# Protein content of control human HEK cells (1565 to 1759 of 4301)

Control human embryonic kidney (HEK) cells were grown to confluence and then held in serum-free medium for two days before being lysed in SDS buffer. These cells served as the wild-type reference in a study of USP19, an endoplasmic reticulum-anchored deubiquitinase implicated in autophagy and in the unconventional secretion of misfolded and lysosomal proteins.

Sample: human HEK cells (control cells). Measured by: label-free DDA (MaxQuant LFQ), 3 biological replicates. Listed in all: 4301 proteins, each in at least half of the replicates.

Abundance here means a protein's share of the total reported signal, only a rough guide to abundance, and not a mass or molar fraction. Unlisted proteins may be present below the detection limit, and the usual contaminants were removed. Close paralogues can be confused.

  NADH dehydrogenase [ubiquinone] 1 beta subcomplex subunit 5, mitochondrial (NDUFB5) [O43674] — 0.012%
  Protein diaphanous homolog 1 (DIAPH1) [O60610] — 0.012%
  DnaJ homolog subfamily C member 9 (DNAJC9) [Q8WXX5] — 0.012%
  General transcription factor 3C polypeptide 1 (GTF3C1) [Q12789] — 0.012%
  Protein cholesin (CHLSN) [Q9BRJ6] — 0.012%
  Drebrin-like protein (DBNL) [Q9UJU6] — 0.012%
  Xaa-Pro dipeptidase (PEPD) [P12955] — 0.012%
  Ferrochelatase, mitochondrial (FECH) [P22830] — 0.012%
  Transmembrane 9 superfamily member 4 (TM9SF4) [Q92544] — 0.012%
  AP-2 complex subunit alpha-2 (AP2A2) [O94973] — 0.012%
  Nucleosome-remodeling factor subunit BPTF (BPTF) [Q12830] — 0.012%
  RNA 3'-terminal phosphate cyclase (RTCA) [O00442] — 0.012%
  Sepiapterin reductase (SPR) [P35270] — 0.012%
  Large ribosomal subunit protein bL27m (MRPL27) [Q9P0M9] — 0.012%
  5'-deoxynucleotidase HDDC2 (HDDC2) [Q7Z4H3] — 0.012%
  Beta-hexosaminidase subunit beta (HEXB) [P07686] — 0.012%
  Exportin-5 (XPO5) [Q9HAV4] — 0.012%
  Ubiquitin-fold modifier-conjugating enzyme 1 (UFC1) [Q9Y3C8] — 0.012%
  Beta-hexosaminidase subunit alpha (HEXA) [P06865] — 0.012%
  Small ribosomal subunit protein uS14m (MRPS14) [O60783] — 0.012%
  H/ACA ribonucleoprotein complex subunit 3 (NOP10) [Q9NPE3] — 0.012%
  H/ACA ribonucleoprotein complex subunit 2 (NHP2) [Q9NX24] — 0.012%
  eIF5-mimic protein 2 (BZW1) [Q7L1Q6] — 0.012%
  Secretory carrier-associated membrane protein 3 (SCAMP3) [O14828] — 0.012%
  Deoxynucleoside triphosphate triphosphohydrolase SAMHD1 (SAMHD1) [Q9Y3Z3] — 0.012%
  Transmembrane emp24 domain-containing protein 4 (TMED4) [Q7Z7H5] — 0.012%
  Guanine nucleotide-binding protein G(I)/G(S)/G(O) subunit gamma-12 (GNG12) [Q9UBI6] — 0.012%
  Pterin-4-alpha-carbinolamine dehydratase (PCBD1) [P61457] — 0.012%
  Aldehyde dehydrogenase family 3 member A2 (ALDH3A2) [P51648] — 0.012%
  Mitochondrial fission 1 protein (FIS1) [Q9Y3D6] — 0.012%
  Dihydropteridine reductase (QDPR) [P09417] — 0.012%
  Thioredoxin-related transmembrane protein 4 (TMX4) [Q9H1E5] — 0.012%
  Protein C10 (C12orf57) [Q99622] — 0.012%
  Transportin-3 (TNPO3) [Q9Y5L0] — 0.012%
  Bromodomain-containing protein 4 (BRD4) [O60885] — 0.012%
  Succinate--CoA ligase [ADP-forming] subunit beta, mitochondrial (SUCLA2) [Q9P2R7] — 0.012%
  Eukaryotic translation initiation factor 4 gamma 2 (EIF4G2) [P78344] — 0.012%
  Small ribosomal subunit protein mS34 (MRPS34) [P82930] — 0.012%
  Double-strand break repair protein MRE11 (MRE11) [P49959] — 0.012%
  Metastasis-associated protein MTA2 (MTA2) [O94776] — 0.012%
  Large ribosomal subunit protein mL37 (MRPL37) [Q9BZE1] — 0.012%
  Histone-arginine methyltransferase CARM1 (CARM1) [Q86X55] — 0.011%
  Mitochondrial disaggregase (CLPB) [Q9H078] — 0.011%
  Complex I assembly factor ACAD9, mitochondrial (ACAD9) [Q9H845] — 0.011%
  3-ketoacyl-CoA thiolase, peroxisomal (ACAA1) [P09110] — 0.011%
  Interferon-induced, double-stranded RNA-activated protein kinase (EIF2AK2) [P19525] — 0.011%
  Bromodomain-containing protein 2 (BRD2) [P25440] — 0.011%
  Large ribosomal subunit protein mL39 (MRPL39) [Q9NYK5] — 0.011%
  Nucleoporin SEH1 (SEH1L) [Q96EE3] — 0.011%
  General vesicular transport factor p115 (USO1) [O60763] — 0.011%
  Galactokinase (GALK1) [P51570] — 0.011%
  NADH dehydrogenase [ubiquinone] flavoprotein 1, mitochondrial (NDUFV1) [P49821] — 0.011%
  Cell division cycle 5-like protein (CDC5L) [Q99459] — 0.011%
  NADPH--cytochrome P450 reductase (POR) [P16435] — 0.011%
  DNA polymerase delta catalytic subunit (POLD1) [P28340] — 0.011%
  Thimet oligopeptidase (THOP1) [P52888] — 0.011%
  Apoptosis regulator BAX (BAX) [Q07812] — 0.011%
  Serine--tRNA ligase, mitochondrial (SARS2) [Q9NP81] — 0.011%
  60S ribosome subunit biogenesis protein NIP7 homolog (NIP7) [Q9Y221] — 0.011%
  Myosin-9 (MYH9) [P35579] — 0.011%
  Guanine nucleotide-binding protein G(s) subunit alpha isoforms XLas (GNAS) [Q5JWF2] — 0.011%
  Serine protease HTRA2, mitochondrial (HTRA2) [O43464] — 0.011%
  Dehydrogenase/reductase SDR family member 4 (DHRS4) [Q9BTZ2] — 0.011%
  Electrogenic aspartate/glutamate antiporter SLC25A12, mitochondrial (SLC25A12) [O75746] — 0.011%
  Pyrroline-5-carboxylate reductase 1, mitochondrial (PYCR1) [P32322] — 0.011%
  Small ribosomal subunit protein mS31 (MRPS31) [Q92665] — 0.011%
  Bifunctional arginine demethylase and lysyl-hydroxylase JMJD6 (JMJD6) [Q6NYC1] — 0.011%
  Beta-galactosidase (GLB1) [P16278] — 0.011%
  U4/U6 small nuclear ribonucleoprotein Prp4 (PRPF4) [O43172] — 0.011%
  Nucleolar protein 11 (NOL11) [Q9H8H0] — 0.011%
  Dynactin subunit 2 (DCTN2) [Q13561] — 0.011%
  GTP:AMP phosphotransferase AK3, mitochondrial (AK3) [Q9UIJ7] — 0.011%
  Transcription factor A, mitochondrial (TFAM) [Q00059] — 0.011%
  Pseudouridylate synthase 1 homolog (PUS1) [Q9Y606] — 0.011%
  Sorting nexin-6 (SNX6) [Q9UNH7] — 0.011%
  NADH dehydrogenase [ubiquinone] iron-sulfur protein 4, mitochondrial (NDUFS4) [O43181] — 0.011%
  WD repeat-containing protein 82 (WDR82) [Q6UXN9] — 0.011%
  TIP41-like protein (TIPRL) [O75663] — 0.011%
  Ribosomal protein S6 kinase beta-1 (RPS6KB1) [P23443] — 0.011%
  Peptidyl-prolyl cis-trans isomerase-like 4 (PPIL4) [Q8WUA2] — 0.011%
  Filamin-A (FLNA) [P21333] — 0.011%
  Protein scribble homolog (SCRIB) [Q14160] — 0.011%
  Exportin-T (XPOT) [O43592] — 0.011%
  Endophilin-B1 (SH3GLB1) [Q9Y371] — 0.011%
  Protein PRRC2A (PRRC2A) [P48634] — 0.011%
  Serine/threonine-protein kinase TAO1 (TAOK1) [Q7L7X3] — 0.011%
  Inositol-3-phosphate synthase 1 (ISYNA1) [Q9NPH2] — 0.011%
  Translation initiation factor eIF2B subunit delta (EIF2B4) [Q9UI10] — 0.011%
  Glutamine--fructose-6-phosphate aminotransferase [isomerizing] 1 (GFPT1) [Q06210] — 0.011%
  Retinol dehydrogenase 11 (RDH11) [Q8TC12] — 0.011%
  Transmembrane emp24 domain-containing protein 5 (TMED5) [Q9Y3A6] — 0.011%
  Heat shock protein beta-1 (HSPB1) [P04792] — 0.011%
  Frataxin, mitochondrial (FXN) [Q16595] — 0.011%
  Early endosome antigen 1 (EEA1) [Q15075] — 0.011%
  Calcineurin B homologous protein 1 (CHP1) [Q99653] — 0.011%
  Gamma-taxilin (TXLNG) [Q9NUQ3] — 0.011%
  Mitochondrial import receptor subunit TOM34 (TOMM34) [Q15785] — 0.011%
  Selenocysteine lyase (SCLY) [Q96I15] — 0.011%
  Protein phosphatase methylesterase 1 (PPME1) [Q9Y570] — 0.011%
  Kynurenine--oxoglutarate transaminase 3 (KYAT3) [Q6YP21] — 0.011%
  Protein LRATD2 (LRATD2) [Q96KN1] — 0.011%
  Ribosome biogenesis protein WDR12 (WDR12) [Q9GZL7] — 0.011%
  Sorting nexin-3 (SNX3) [O60493] — 0.011%
  Prefoldin subunit 1 (PFDN1) [O60925] — 0.011%
  Large ribosomal subunit protein bL21m (MRPL21) [Q7Z2W9] — 0.011%
  ATP-dependent DNA helicase DDX11 (DDX11/DDX11L8/DDX12P) [Q96FC9] — 0.011%
  Spliceosome-associated protein CWC15 homolog (CWC15) [Q9P013] — 0.011%
  Phosphoacetylglucosamine mutase (PGM3) [O95394] — 0.011%
  mRNA turnover protein 4 homolog (MRTO4) [Q9UKD2] — 0.011%
  Mannose-P-dolichol utilization defect 1 protein (MPDU1) [O75352] — 0.011%
  NADH dehydrogenase [ubiquinone] flavoprotein 2, mitochondrial (NDUFV2) [P19404] — 0.011%
  DNA polymerase epsilon subunit 4 (POLE4) [Q9NR33] — 0.011%
  Glycerol-3-phosphate dehydrogenase 1-like protein (GPD1L) [Q8N335] — 0.011%
  Acyl-protein thioesterase 2 (LYPLA2) [O95372] — 0.011%
  Transmembrane protein 263 (TMEM263) [Q8WUH6] — 0.011%
  GTP-binding protein 4 (GTPBP4) [Q9BZE4] — 0.011%
  Protein Hook homolog 1 (HOOK1) [Q9UJC3] — 0.011%
  Isochorismatase domain-containing protein 1 (ISOC1) [Q96CN7] — 0.011%
  Ras-related protein Ral-A (RALA) [P11233] — 0.011%
  cAMP-dependent protein kinase catalytic subunit alpha (PRKACA) [P17612] — 0.011%
  Protein phosphatase 1 regulatory subunit 7 (PPP1R7) [Q15435] — 0.011%
  Zinc finger CCCH-type antiviral protein 1-like (ZC3HAV1L) [Q96H79] — 0.011%
  WW domain-binding protein 11 (WBP11) [Q9Y2W2] — 0.011%
  Huntingtin-interacting protein K (HYPK) [Q9NX55] — 0.011%
  Protein FMC1 homolog (FMC1) [Q96HJ9] — 0.011%
  ATP-dependent 6-phosphofructokinase, liver type (PFKL) [P17858] — 0.011%
  Haloacid dehalogenase-like hydrolase domain-containing protein 3 (HDHD3) [Q9BSH5] — 0.011%
  Vacuolar protein sorting-associated protein 29 (VPS29) [Q9UBQ0] — 0.011%
  Amine oxidase [flavin-containing] A (MAOA) [P21397] — 0.011%
  Serine/threonine-protein phosphatase 4 catalytic subunit (PPP4C) [P60510] — 0.011%
  Integrator complex subunit 3 (INTS3) [Q68E01] — 0.011%
  DCN1-like protein 5 (DCUN1D5) [Q9BTE7] — 0.011%
  Methionine aminopeptidase 1 (METAP1) [P53582] — 0.011%
  Transcription elongation factor A protein 1 (TCEA1) [P23193] — 0.011%
  Dolichyl-diphosphooligosaccharide--protein glycosyltransferase subunit STT3B (STT3B) [Q8TCJ2] — 0.011%
  Leucine--tRNA ligase, mitochondrial (LARS2) [Q15031] — 0.011%
  Junction plakoglobin (JUP) [P14923] — 0.011%
  Exocyst complex component 1 (EXOC1) [Q9NV70] — 0.011%
  Leucine-rich repeat-containing protein 40 (LRRC40) [Q9H9A6] — 0.011%
  Ribosomal RNA processing protein 1 homolog A (RRP1) [P56182] — 0.011%
  Nuclear pore complex protein Nup88 (NUP88) [Q99567] — 0.011%
  Procollagen-lysine,2-oxoglutarate 5-dioxygenase 1 (PLOD1) [Q02809] — 0.011%
  Ribosomal RNA processing protein 1 homolog B (RRP1B) [Q14684] — 0.011%
  Sodium/potassium-transporting ATPase subunit beta-1 (ATP1B1) [P05026] — 0.011%
  Proteasomal ubiquitin receptor ADRM1 (ADRM1) [Q16186] — 0.011%
  Cytochrome c oxidase assembly factor 6 homolog (COA6) [Q5JTJ3] — 0.011%
  V-type proton ATPase subunit E 1 (ATP6V1E1) [P36543] — 0.01%
  Large ribosomal subunit protein mL49 (MRPL49) [Q13405] — 0.01%
  ATP synthase mitochondrial F1 complex assembly factor 1 (ATPAF1) [Q5TC12] — 0.01%
  DNA-directed RNA polymerase I subunit RPA1 (POLR1A) [O95602] — 0.01%
  Bifunctional coenzyme A synthase (COASY) [Q13057] — 0.01%
  Polyglutamine-binding protein 1 (PQBP1) [O60828] — 0.01%
  Alpha-galactosidase A (GLA) [P06280] — 0.01%
  Thymidine kinase, cytosolic (TK1) [P04183] — 0.01%
  Double-stranded RNA-specific adenosine deaminase (ADAR) [P55265] — 0.01%
  Neudesin (NENF) [Q9UMX5] — 0.01%
  Cullin-2 (CUL2) [Q13617] — 0.01%
  Methylcrotonoyl-CoA carboxylase beta chain, mitochondrial (MCCC2) [Q9HCC0] — 0.01%
  Anaphase-promoting complex subunit 1 (ANAPC1) [Q9H1A4] — 0.01%
  Cartilage-associated protein (CRTAP) [O75718] — 0.01%
  Nucleoporin Nup37 (NUP37) [Q8NFH4] — 0.01%
  Hepatocyte growth factor-regulated tyrosine kinase substrate (HGS) [O14964] — 0.01%
  Zinc finger Ran-binding domain-containing protein 2 (ZRANB2) [O95218] — 0.01%
  Pyruvate dehydrogenase protein X component, mitochondrial (PDHX) [O00330] — 0.01%
  Nucleolar complex protein 3 homolog (NOC3L) [Q8WTT2] — 0.01%
  Adipose-secreted signaling protein (ADISSP) [Q9GZN8] — 0.01%
  SWI/SNF-related matrix-associated actin-dependent regulator of chromatin subfamily A member 4 (SMARCA4) [P51532] — 0.01%
  DNA primase large subunit (PRIM2) [P49643] — 0.01%
  Tyrosine-protein phosphatase non-receptor type 11 (PTPN11) [Q06124] — 0.01%
  Thioredoxin-like protein 1 (TXNL1) [O43396] — 0.01%
  H/ACA ribonucleoprotein complex non-core subunit NAF1 (NAF1) [Q96HR8] — 0.01%
  Cullin-4B (CUL4B) [Q13620] — 0.01%
  NudC domain-containing protein 2 (NUDCD2) [Q8WVJ2] — 0.01%
  Pseudouridylate synthase 7 homolog (PUS7) [Q96PZ0] — 0.01%
  Lipid droplet-regulating VLDL assembly factor AUP1 (AUP1) [Q9Y679] — 0.01%
  Translation initiation factor eIF2B subunit epsilon (EIF2B5) [Q13144] — 0.01%
  Triokinase/FMN cyclase (TKFC) [Q3LXA3] — 0.01%
  E3 ubiquitin/ISG15 ligase TRIM25 (TRIM25) [Q14258] — 0.01%
  ERI1 exoribonuclease 3 (ERI3) [O43414] — 0.01%
  Rho GTPase-activating protein 1 (ARHGAP1) [Q07960] — 0.01%
  Syntaxin-7 (STX7) [O15400] — 0.01%
  Procathepsin L (CTSL) [P07711] — 0.01%
  Large ribosomal subunit protein uL11m (MRPL11) [Q9Y3B7] — 0.01%
  Ragulator complex protein LAMTOR1 (LAMTOR1) [Q6IAA8] — 0.01%
  Ras-related protein Rab-5B (RAB5B) [P61020] — 0.01%
  Small ribosomal subunit protein bS6m (MRPS6) [P82932] — 0.01%
  2',5'-phosphodiesterase 12 (PDE12) [Q6L8Q7] — 0.01%
  Insulin-degrading enzyme (IDE) [P14735] — 0.01%
  Pseudouridine-5'-phosphatase (PUDP) [Q08623] — 0.01%
  Small ribosomal subunit protein mS26 (MRPS26) [Q9BYN8] — 0.01%
  Protein FAM3C (FAM3C) [Q92520] — 0.01%
  Glutamate-rich WD repeat-containing protein 1 (GRWD1) [Q9BQ67] — 0.01%
  Brain acid soluble protein 1 (BASP1) [P80723] — 0.01%
  Pyridoxal phosphate homeostasis protein (PLPBP) [O94903] — 0.01%
  Endophilin-A2 (SH3GL1) [Q99961] — 0.01%